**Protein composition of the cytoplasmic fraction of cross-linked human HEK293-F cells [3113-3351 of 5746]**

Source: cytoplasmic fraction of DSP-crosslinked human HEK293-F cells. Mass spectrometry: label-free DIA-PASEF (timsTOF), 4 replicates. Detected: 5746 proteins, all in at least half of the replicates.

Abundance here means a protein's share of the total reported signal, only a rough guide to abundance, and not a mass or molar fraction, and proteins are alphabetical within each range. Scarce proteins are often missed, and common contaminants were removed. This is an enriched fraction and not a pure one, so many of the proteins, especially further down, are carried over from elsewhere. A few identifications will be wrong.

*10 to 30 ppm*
  ABCB7 Iron-sulfur clusters transporter ABCB7, mitochondrial [O75027] — annotated in: mitochondrion
  ACBD6 Acyl-CoA-binding domain-containing protein 6 [Q9BR61] — annotated in: cytoplasm and nucleus
  ACSF2 Medium-chain acyl-CoA ligase ACSF2, mitochondrial [Q96CM8] — annotated in: mitochondrion
  ACTR1B Beta-centractin [P42025] — annotated in: cytoplasm and cytoskeleton
  ADPGK ADP-dependent glucokinase [Q9BRR6] — annotated in: secreted
  AGA N(4)-(beta-N-acetylglucosaminyl)-L-asparaginase [P20933] — annotated in: lysosome
  AKT1 RAC-alpha serine/threonine-protein kinase [P31749] — annotated in: cytoplasm and nucleus
  ALG5 Dolichyl-phosphate beta-glucosyltransferase [Q9Y673] — annotated in: endoplasmic reticulum
  ANKZF1 tRNA endonuclease ANKZF1 [Q9H8Y5] — annotated in: cytoplasm
  ARFGEF3 Brefeldin A-inhibited guanine nucleotide-exchange protein 3 [Q5TH69] — annotated in: cytoplasm and cytoplasmic vesicle
  ARFIP2 Arfaptin-2 [P53365] — annotated in: Golgi
  ARHGEF18 Rho guanine nucleotide exchange factor 18 [Q6ZSZ5] — annotated in: cytoplasm and cytoskeleton
  ARHGEF5 Rho guanine nucleotide exchange factor 5 [Q12774] — annotated in: cytoplasm and nucleus
  ARL6 ADP-ribosylation factor-like protein 6 [Q9H0F7] — annotated in: cell projection and cilium membrane
  ARRDC1 Arrestin domain-containing protein 1 [Q8N5I2] — annotated in: cell membrane
  ATG9A Autophagy-related protein 9A [Q7Z3C6] — annotated in: preautophagosomal structure membrane and cytoplasmic vesicle
  ATOX1 Copper transport protein ATOX1 [O00244]
  ATP2C1 Calcium-transporting ATPase type 2C member 1 [P98194] — annotated in: Golgi
  AURKB Aurora kinase B [Q96GD4] — annotated in: nucleus and chromosome
  BIN1 Myc box-dependent-interacting protein 1 [O00499] — annotated in: nucleus and cytoplasm
  BLOC1S3 Biogenesis of lysosome-related organelles complex 1 subunit 3 [Q6QNY0] — annotated in: cytoplasm
  BOP1 Ribosome biogenesis protein BOP1 [Q14137] — annotated in: nucleus and nucleolus
  BTAF1 TATA-binding protein-associated factor 172 [O14981] — annotated in: nucleus
  CAMKK2 Calcium/calmodulin-dependent protein kinase kinase 2 [Q96RR4] — annotated in: nucleus and cytoplasm
  CCAR1 Cell division cycle and apoptosis regulator protein 1 [Q8IX12] — annotated in: cytoplasm and perinuclear region
  CCS Copper chaperone for superoxide dismutase [O14618] — annotated in: cytoplasm
  CDC40 Pre-mRNA-processing factor 17 [O60508] — annotated in: nucleus
  CDC73 Parafibromin [Q6P1J9] — annotated in: nucleus
  CHAMP1 Chromosome alignment-maintaining phosphoprotein 1 [Q96JM3] — annotated in: nucleus and chromosome
  CHEK1 Serine/threonine-protein kinase Chk1 [O14757] — annotated in: nucleus and chromosome
  CHLSN Protein cholesin [Q9BRJ6] — annotated in: secreted
  CHMP7 Charged multivesicular body protein 7 [Q8WUX9] — annotated in: cytoplasm and nucleus
  CHP1 Calcineurin B homologous protein 1 [Q99653] — annotated in: nucleus and cytoplasm
  COA7 Cytochrome c oxidase assembly factor 7 [Q96BR5] — annotated in: mitochondrion
  COG5 Conserved oligomeric Golgi complex subunit 5 [A0AAA9X096]
  COG7 Conserved oligomeric Golgi complex subunit 7 [P83436] — annotated in: Golgi
  CRBN Protein cereblon [Q96SW2] — annotated in: cytoplasm and nucleus
  CRTC3 CREB-regulated transcription coactivator 3 [Q6UUV7] — annotated in: nucleus and cytoplasm
  CUL4A Cullin-4A [Q13619]
  CUL7 Cullin-7 [Q14999] — annotated in: cytoplasm and cytoskeleton
  CUTA Protein CutA [O60888]
  CWC27 Spliceosome-associated protein CWC27 homolog [Q6UX04] — annotated in: nucleus
  CYP4X1 Cytochrome P450 4X1 [Q8N118] — annotated in: endoplasmic reticulum and microsome membrane
  DACH1 Dachshund homolog 1 [Q9UI36] — annotated in: nucleus
  DDX50 ATP-dependent RNA helicase DDX50 [Q9BQ39] — annotated in: nucleus and nucleolus
  DENND10 DENN domain-containing protein 10 [Q8TCE6] — annotated in: late endosome
  DERPC Decreased expression in renal and prostate cancer protein [P0CG12] — annotated in: nucleus
  DKC1 H/ACA ribonucleoprotein complex subunit DKC1 [O60832] — annotated in: nucleus and nucleolus
  DLG1 Disks large homolog 1 [Q12959] — annotated in: cell membrane and basolateral cell membrane
  DNAJB4 DnaJ homolog subfamily B member 4 [Q9UDY4] — annotated in: cytoplasm and cell membrane
  DOCK11 Dedicator of cytokinesis protein 11 [Q5JSL3]
  DTNA Dystrobrevin alpha [Q9Y4J8] — annotated in: cytoplasm and synapse
  EIF4ENIF1 Eukaryotic translation initiation factor 4E transporter [Q9NRA8] — annotated in: cytoplasm and p-body
  ELOA Elongin-A [Q14241] — annotated in: nucleus
  ELOVL1 Very long chain fatty acid elongase 1 [Q9BW60] — annotated in: endoplasmic reticulum
  ELP5 Elongator complex protein 5 [Q8TE02] — annotated in: nucleus and cytoplasm
  EMC7 Endoplasmic reticulum membrane protein complex subunit 7 [Q9NPA0] — annotated in: endoplasmic reticulum
  ERAL1 GTPase Era, mitochondrial [O75616] — annotated in: mitochondrion
  ERGIC3 Endoplasmic reticulum-Golgi intermediate compartment protein 3 [Q9Y282] — annotated in: endoplasmic reticulum and Golgi
  FARS2 Phenylalanine--tRNA ligase, mitochondrial [O95363] — annotated in: mitochondrion
  FBLIM1 Filamin-binding LIM protein 1 [Q8WUP2] — annotated in: cell junction and focal adhesion
  FBXO7 F-box only protein 7 [Q9Y3I1] — annotated in: cytoplasm and nucleus
  FIBP Acidic fibroblast growth factor intracellular-binding protein [O43427] — annotated in: nucleus and endomembrane system
  FOXK2 Forkhead box protein K2 [Q01167] — annotated in: nucleus and cytoplasm
  FPGS Folylpolyglutamate synthase, mitochondrial [Q05932] — annotated in: mitochondrion and cytoplasm
  GALNT7 N-acetylgalactosaminyltransferase 7 [Q86SF2] — annotated in: Golgi
  GATAD2B Transcriptional repressor p66-beta [Q8WXI9] — annotated in: nucleus and chromosome
  GEMIN2 Gem-associated protein 2 [O14893] — annotated in: nucleus and gem
  GEMIN8 Gem-associated protein 8 [Q9NWZ8] — annotated in: nucleus and gem
  GGCX Vitamin K-dependent gamma-carboxylase [P38435] — annotated in: endoplasmic reticulum
  GGPS1 Geranylgeranyl pyrophosphate synthase [O95749] — annotated in: cytoplasm and perinuclear region
  GLMP Glycosylated lysosomal membrane protein [Q8WWB7] — annotated in: lysosome
  GMNN Geminin [O75496] — annotated in: cytoplasm and nucleus
  GNA11 Guanine nucleotide-binding protein subunit alpha-11 [P29992] — annotated in: cell membrane and cytoplasm
  GNB1L Guanine nucleotide-binding protein subunit beta-like protein 1 [Q9BYB4] — annotated in: cytoplasm and nucleus
  GNPAT Dihydroxyacetone phosphate acyltransferase [O15228] — annotated in: peroxisome
  GPSM1 G-protein-signaling modulator 1 [A0A0A0MSK4]
  GSDME Gasdermin-E [O60443] — annotated in: cell membrane and cytoplasm
  GTF2B Transcription initiation factor IIB [Q00403] — annotated in: nucleus and chromosome
  GTF3C2 General transcription factor 3C polypeptide 2 [Q8WUA4] — annotated in: nucleus
  GTF3C4 General transcription factor 3C polypeptide 4 [Q9UKN8] — annotated in: nucleus
  GTPBP3 5-taurinomethyluridine-[tRNA] synthase subunit GTPB3, mitochondrial [Q969Y2] — annotated in: mitochondrion and cytoplasm
  HARS2 Histidine--tRNA ligase, mitochondrial [P49590] — annotated in: mitochondrion
  HELZ Probable helicase with zinc finger domain [P42694] — annotated in: nucleus
  HEXIM1 Protein HEXIM1 [O94992] — annotated in: nucleus and cytoplasm
  HM13 Signal peptide peptidase [Q8TCT9] — annotated in: endoplasmic reticulum and membrane
  HMGA1 High mobility group protein HMG-I/HMG-Y [P17096] — annotated in: nucleus and chromosome
  HSPA13 Heat shock 70 kDa protein 13 [P48723] — annotated in: microsome and endoplasmic reticulum
  HSPB8 Heat shock protein beta-8 [Q9UJY1] — annotated in: cytoplasm and nucleus
  IAH1 Isoamyl acetate-hydrolyzing esterase 1 homolog [Q2TAA2]
  IFT172 Intraflagellar transport protein 172 homolog [Q9UG01] — annotated in: cell projection and cilium
  IFT56 Intraflagellar transport protein 56 [A0AVF1] — annotated in: cell projection and cilium
  IFT57 Intraflagellar transport protein 57 homolog [Q9NWB7] — annotated in: cell projection and cilium
  IGFBP2 Insulin-like growth factor-binding protein 2 [P18065] — annotated in: secreted
  INPP1 Inositol polyphosphate 1-phosphatase [P49441]
  INPPL1 Phosphatidylinositol 3,4,5-trisphosphate 5-phosphatase 2 [O15357] — annotated in: cytoplasm and cytosol
  IQGAP3 Ras GTPase-activating-like protein IQGAP3 [Q86VI3]
  KDM1A Lysine-specific histone demethylase 1A [O60341] — annotated in: nucleus and chromosome
  KIF15 Kinesin-like protein KIF15 [Q9NS87] — annotated in: cytoplasm and cytoskeleton
  KTI12 Protein KTI12 homolog [Q96EK9]
  LANCL2 LanC-like protein 2 [Q9NS86] — annotated in: nucleus and cytoplasm
  LAS1L Ribosomal biogenesis protein LAS1L [Q9Y4W2] — annotated in: nucleus and nucleolus
  LGALS3 Galectin-3 [P17931] — annotated in: cytoplasm and nucleus
  LMNB1 Lamin-B1 [P20700] — annotated in: nucleus
  LRRC57 Leucine-rich repeat-containing protein 57 [Q8N9N7] — annotated in: membrane
  LYRM7 Complex III assembly factor LYRM7 [Q5U5X0] — annotated in: mitochondrion
  MAP3K7 Mitogen-activated protein kinase kinase kinase 7 [A0A8V8TR17]
  MAPK12 Mitogen-activated protein kinase 12 [P53778] — annotated in: cytoplasm and nucleus
  MAPKAP1 Target of rapamycin complex 2 subunit MAPKAP1 [Q9BPZ7] — annotated in: cell membrane and endoplasmic reticulum
  MBD3 Methyl-CpG-binding domain protein 3 [O95983] — annotated in: nucleus and chromosome
  MCAM Cell surface glycoprotein MUC18 [P43121] — annotated in: membrane
  METTL14 N(6)-adenosine-methyltransferase non-catalytic subunit METTL14 [Q9HCE5] — annotated in: nucleus
  METTL3 N(6)-adenosine-methyltransferase catalytic subunit METTL3 [Q86U44] — annotated in: nucleus and cytoplasm
  MICALL1 MICAL-like protein 1 [Q8N3F8] — annotated in: recycling endosome membrane and late endosome membrane
  MIER1 Mesoderm induction early response protein 1 [Q8N108] — annotated in: nucleus and cytoplasm
  MLF2 Myeloid leukemia factor 2 [Q15773] — annotated in: cytoplasm and nucleus
  MLST8 Target of rapamycin complex subunit LST8 [Q9BVC4] — annotated in: lysosome and cytoplasm
  MORF4L2 Mortality factor 4-like protein 2 [Q15014] — annotated in: nucleus
  MRPL22 Large ribosomal subunit protein uL22m [Q9NWU5] — annotated in: mitochondrion
  MRPS15 Small ribosomal subunit protein uS15m [P82914] — annotated in: mitochondrion
  MRPS17 Small ribosomal subunit protein uS17m [Q9Y2R5] — annotated in: mitochondrion
  MRPS18C Small ribosomal subunit protein bS18m [Q9Y3D5] — annotated in: mitochondrion
  MRPS26 Small ribosomal subunit protein mS26 [Q9BYN8] — annotated in: mitochondrion
  MSI2 RNA-binding protein Musashi homolog 2 [Q96DH6] — annotated in: cytoplasm
  MTIF2 Translation initiation factor IF-2, mitochondrial [P46199] — annotated in: mitochondrion
  MTMR6 Phosphatidylinositol-3,5-bisphosphate 3-phosphatase MTMR6 [Q9Y217] — annotated in: cytoplasm and endoplasmic reticulum
  MYO5C Unconventional myosin-Vc [Q9NQX4]
  NAT10 RNA cytidine acetyltransferase [Q9H0A0] — annotated in: nucleus and nucleolus
  NCAPG2 Condensin-2 complex subunit G2 [Q86XI2] — annotated in: nucleus
  NCEH1 Neutral cholesterol ester hydrolase 1 [Q6PIU2] — annotated in: cell membrane and microsome
  NCK1 SH2/SH3 adapter protein NCK1 [P16333] — annotated in: cytoplasm and endoplasmic reticulum
  NCK2 Cytoplasmic protein NCK2 [O43639] — annotated in: cytoplasm and endoplasmic reticulum
  NDUFA12 NADH dehydrogenase [ubiquinone] 1 alpha subcomplex subunit 12 [Q9UI09] — annotated in: mitochondrion
  NDUFAF7 Protein arginine methyltransferase NDUFAF7, mitochondrial [Q7L592] — annotated in: mitochondrion
  NDUFB5 NADH dehydrogenase [ubiquinone] 1 beta subcomplex subunit 5, mitochondrial [O43674] — annotated in: mitochondrion
  NDUFS5 NADH dehydrogenase [ubiquinone] iron-sulfur protein 5 [O43920] — annotated in: mitochondrion
  NEDD1 Protein NEDD1 [Q8NHV4] — annotated in: cytoplasm and cytoskeleton
  NELFA Negative elongation factor A [Q9H3P2] — annotated in: nucleus
  NOP9 Nucleolar protein 9 [Q86U38]
  NRF1 Nuclear respiratory factor 1 [Q16656] — annotated in: nucleus
  NUDT12 NAD-capped RNA hydrolase NUDT12 [Q9BQG2] — annotated in: cytoplasm and peroxisome
  NUDT8 Mitochondrial coenzyme A diphosphatase NUDT8 [Q8WV74] — annotated in: mitochondrion
  NUP50 Nuclear pore complex protein Nup50 [Q9UKX7] — annotated in: nucleus and nuclear pore complex
  OSBPL8 Oxysterol-binding protein-related protein 8 [Q9BZF1] — annotated in: endoplasmic reticulum and nucleus
  OSCP1 Protein OSCP1 [Q8WVF1] — annotated in: basal cell membrane
  P3H4 Endoplasmic reticulum protein SC65 [Q92791] — annotated in: endoplasmic reticulum
  PC Pyruvate carboxylase, mitochondrial [P11498] — annotated in: mitochondrion
  PCSK6 Proprotein convertase subtilisin/kexin type 6 [H7BXT3]
  PDK2 [Pyruvate dehydrogenase (acetyl-transferring)] kinase isozyme 2, mitochondrial [Q15119] — annotated in: mitochondrion
  PFDN6 Prefoldin subunit 6 [O15212]
  PGGT1B Geranylgeranyl transferase type-1 subunit beta [P53609]
  PHKA1 Phosphorylase b kinase regulatory subunit alpha, skeletal muscle isoform [P46020] — annotated in: cell membrane
  PI4KB Phosphatidylinositol 4-kinase beta [Q9UBF8] — annotated in: endomembrane system and mitochondrion
  POGLUT1 Protein O-glucosyltransferase 1 [Q8NBL1] — annotated in: endoplasmic reticulum
  POLR1B DNA-directed RNA polymerase I subunit RPA2 [Q9H9Y6] — annotated in: nucleus and nucleolus
  POLR1D DNA-directed RNA polymerases I and III subunit RPAC2 [P0DPB6] — annotated in: nucleus and nucleolus
  POLR2A DNA-directed RNA polymerase subunit [A0AAG2TJB2]
  POLR2G DNA-directed RNA polymerase II subunit RPB7 [P62487] — annotated in: nucleus
  POLR3E DNA-directed RNA polymerase III subunit RPC5 [Q9NVU0] — annotated in: nucleus
  PPOX Protoporphyrinogen oxidase [P50336] — annotated in: mitochondrion
  PPP2R5A Serine/threonine-protein phosphatase 2A 56 kDa regulatory subunit alpha isoform [Q15172] — annotated in: cytoplasm and nucleus
  PPP4R1 Serine/threonine-protein phosphatase 4 regulatory subunit 1 [Q8TF05]
  PRPF4 U4/U6 small nuclear ribonucleoprotein Prp4 [O43172] — annotated in: nucleus
  PRR36 Proline-rich protein 36 [Q9H6K5]
  PTTG1 Securin [O95997] — annotated in: cytoplasm and nucleus
  RAB3B Ras-related protein Rab-3B [P20337] — annotated in: cell membrane and Golgi
  RAD18 E3 ubiquitin-protein ligase RAD18 [Q9NS91] — annotated in: nucleus and cytoplasm
  RALB Ras-related protein Ral-B [P11234] — annotated in: cell membrane and midbody
  RALGAPA1 Ral GTPase activating protein catalytic subunit alpha 1 [A0A1B0GUI1]
  RAVER1 Ribonucleoprotein PTB-binding 1 [A0A087WZ13]
  RBM10 RNA-binding protein 10 [P98175] — annotated in: nucleus
  RBM14 RNA-binding protein 14 [Q96PK6] — annotated in: nucleus and nucleolus
  RBM17 Splicing factor 45 [Q96I25] — annotated in: nucleus
  RBM26 RNA-binding protein 26 [A0A087X0H9]
  RDH14 Retinol dehydrogenase 14 [Q9HBH5]
  REEP2 Receptor expression-enhancing protein 2 [Q9BRK0] — annotated in: membrane
  REPIN1 DNA-binding protein REPIN1 [Q9BWE0] — annotated in: nucleus and cytoplasm
  REPS1 RalBP1-associated Eps domain-containing protein 1 [Q96D71] — annotated in: membrane and clathrin-coated pit
  RNF2 E3 ubiquitin-protein ligase RING2 [Q99496] — annotated in: nucleus and cytoplasm
  RNF40 E3 ubiquitin-protein ligase BRE1B [O75150] — annotated in: nucleus
  RPAP1 RNA polymerase II-associated protein 1 [Q9BWH6] — annotated in: nucleus
  RPP38 Ribonuclease P protein subunit p38 [P78345] — annotated in: nucleus and nucleolus
  SAFB Scaffold attachment factor B1 [Q15424] — annotated in: nucleus
  SCML2 Sex comb on midleg-like protein 2 [Q9UQR0] — annotated in: nucleus
  SEC16A Protein transport protein Sec16A [O15027] — annotated in: endoplasmic reticulum and Golgi
  SEPTIN6 Septin-6 [Q14141] — annotated in: cytoplasm and cytoskeleton
  SH3GL3 Endophilin-A3 [Q99963] — annotated in: cytoplasm and early endosome membrane
  SH3KBP1 SH3 domain-containing kinase-binding protein 1 [Q96B97] — annotated in: cytoplasm and cytoskeleton
  SIGMAR1 Sigma non-opioid intracellular receptor 1 [Q99720] — annotated in: nucleus and cytoplasmic vesicle
  SLC44A2 Choline transporter-like protein 2 [Q8IWA5] — annotated in: cell membrane and mitochondrion
  SMAD5 Mothers against decapentaplegic homolog 5 [Q99717] — annotated in: cytoplasm and nucleus
  SMARCAD1 SWI/SNF-related matrix-associated actin-dependent regulator of chromatin subfamily A containing DEAD/H box 1 [Q9H4L7] — annotated in: nucleus and chromosome
  SNF8 Vacuolar-sorting protein SNF8 [Q96H20] — annotated in: cytoplasm and endosome membrane
  SOAT1 Sterol O-acyltransferase 1 [P35610] — annotated in: endoplasmic reticulum
  SPAST Spastin [Q9UBP0] — annotated in: membrane and endoplasmic reticulum
  SPDL1 Protein Spindly [Q96EA4] — annotated in: cytoplasm and cytoskeleton
  SRSF10 Serine/arginine-rich splicing factor 10 [O75494] — annotated in: nucleus and cytoplasm
  SRXN1 Sulfiredoxin-1 [Q9BYN0] — annotated in: cytoplasm
  STAG2 Cohesin subunit SA-2 [Q8N3U4] — annotated in: nucleus and chromosome
  STAT5B Signal transducer and activator of transcription 5B [P51692] — annotated in: cytoplasm and nucleus
  STIM1 Stromal interaction molecule 1 [Q13586] — annotated in: cell membrane and endoplasmic reticulum
  STX8 Syntaxin-8 [Q9UNK0] — annotated in: membrane
  SYF2 Pre-mRNA-splicing factor SYF2 [O95926] — annotated in: nucleus
  TANGO6 Transport and Golgi organization protein 6 homolog [Q9C0B7] — annotated in: membrane
  TBC1D5 TBC1 domain family member 5 [Q92609] — annotated in: endosome membrane and cytoplasmic vesicle
  TBK1 Serine/threonine-protein kinase TBK1 [Q9UHD2] — annotated in: cytoplasm
  TDP2 Tyrosyl-DNA phosphodiesterase 2 [O95551] — annotated in: nucleus and pml body
  THG1L Probable tRNA(His) guanylyltransferase [Q9NWX6] — annotated in: cytoplasm and mitochondrion
  THOC6 THO complex subunit 6 [Q86W42] — annotated in: nucleus
  TMED4 Transmembrane emp24 domain-containing protein 4 [Q7Z7H5] — annotated in: endoplasmic reticulum
  TMED5 Transmembrane emp24 domain-containing protein 5 [Q9Y3A6] — annotated in: endoplasmic reticulum and Golgi
  TMEM192 Transmembrane protein 192 [Q8IY95] — annotated in: lysosome and late endosome
  TMEM30A Cell cycle control protein 50A [Q9NV96] — annotated in: membrane and cell membrane
  TNKS1BP1 182 kDa tankyrase-1-binding protein [Q9C0C2] — annotated in: nucleus and cytoplasm
  TPBG Trophoblast glycoprotein [Q13641] — annotated in: cell membrane
  TPPP Tubulin polymerization-promoting protein [O94811] — annotated in: Golgi and cytoplasm
  TRAPPC8 Trafficking protein particle complex subunit 8 [Q9Y2L5] — annotated in: Golgi
  TRIP6 Thyroid receptor-interacting protein 6 [Q15654] — annotated in: cytoplasm and cytoskeleton
  TSEN34 tRNA-splicing endonuclease subunit Sen34 [Q9BSV6] — annotated in: nucleus and nucleolus
  TSSC4 U5 small nuclear ribonucleoprotein TSSC4 [Q9Y5U2] — annotated in: nucleus and cytoplasm
  TST Thiosulfate sulfurtransferase [Q16762] — annotated in: mitochondrion
  TTC27 Tetratricopeptide repeat protein 27 [Q6P3X3]
  TXNL4A Thioredoxin-like protein 4A [P83876] — annotated in: nucleus
  UBE4A Ubiquitin conjugation factor E4 A [Q14139] — annotated in: cytoplasm
  UBXN6 UBX domain-containing protein 6 [Q9BZV1] — annotated in: cytoplasm and cytosol
  UCK1 Uridine-cytidine kinase 1 [Q9HA47]
  USP1 Ubiquitin carboxyl-terminal hydrolase 1 [O94782] — annotated in: nucleus
  USP16 Ubiquitin carboxyl-terminal hydrolase 16 [Q9Y5T5] — annotated in: nucleus and cytoplasm
  VPS11 Vacuolar protein sorting-associated protein 11 homolog [Q9H270] — annotated in: endosome and late endosome membrane
  VPS50 Syndetin [Q96JG6] — annotated in: recycling endosome and membrane
  VTI1B Vesicle transport through interaction with t-SNAREs homolog 1B [Q9UEU0] — annotated in: early endosome membrane and late endosome membrane
  WAPL Wings apart-like protein homolog [Q7Z5K2] — annotated in: nucleus and chromosome
  WASH6P WASP family homolog 6, pseudogene [A0A7I2YQU6]
  WDR18 WD repeat-containing protein 18 [Q9BV38] — annotated in: nucleus and nucleolus
  XPO4 Exportin-4 [Q9C0E2] — annotated in: cytoplasm and nucleus
  YIPF5 Protein YIPF5 [Q969M3] — annotated in: endoplasmic reticulum and Golgi
  ZCCHC3 Zinc finger CCHC domain-containing protein 3 [Q9NUD5] — annotated in: cytoplasm
  ZFYVE16 Zinc finger FYVE domain-containing protein 16 [Q7Z3T8] — annotated in: cytoplasm and early endosome membrane
  ZNF787 Zinc finger protein 787 [Q6DD87] — annotated in: nucleus